== Synemin (synm) in Danio rerio [Q1LX72] ==

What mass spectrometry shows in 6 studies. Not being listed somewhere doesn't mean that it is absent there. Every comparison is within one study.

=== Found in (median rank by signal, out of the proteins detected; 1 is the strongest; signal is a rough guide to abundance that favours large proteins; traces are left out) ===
- larval trunk — rank 410 of 5700 (1 study)
- atrium — rank 590 of 5300 (1 study)
- ventricle — rank 580 of 5000 (1 study)
- heart atrium — rank 260 of 830 (1 study)
- heart — rank 530 of 1200 (1 study)
- eye — rank 1300 of 2700 (1 study)

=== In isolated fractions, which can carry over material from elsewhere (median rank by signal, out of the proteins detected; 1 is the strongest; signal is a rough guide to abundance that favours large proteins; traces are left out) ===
- lens, nucleus — rank 110 of 1500 (1 study)
- lens, cortex — rank 260 of 1600 (1 study)